== Trypanosoma cruzi Tc00.1047053510945.70 aspartate transaminase ==

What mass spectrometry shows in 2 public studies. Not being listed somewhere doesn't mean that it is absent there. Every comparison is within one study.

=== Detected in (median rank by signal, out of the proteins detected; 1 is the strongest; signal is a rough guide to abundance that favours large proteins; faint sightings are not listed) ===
- epimastigotes [#31 of 7500 (1 study)]
- trypomastigotes [#76 of 3400 (1 study)]
- amastigotes [#650 of 4700 (1 study)]
- cultured cells [#840 of 1900 (1 study)]

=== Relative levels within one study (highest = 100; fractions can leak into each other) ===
- epimastigotes 100, trypomastigotes 64, amastigotes 6

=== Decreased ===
- amastigote vs epimastigote stage — Trypanosoma cruzi CL Brener parasites — 17-fold (n=8)